slc7a8a, Large neutral amino acids transporter small subunit 2, Danio rerio [E7EXU6]

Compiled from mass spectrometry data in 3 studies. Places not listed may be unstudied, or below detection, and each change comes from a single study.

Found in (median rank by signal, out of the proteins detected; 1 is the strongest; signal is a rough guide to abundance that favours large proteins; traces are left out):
gastrointestinal tract [#800 of 1700 (1 study)]
embryo [#2000 of 7700 (1 study)]
larva [#2000 of 6000 (1 study)]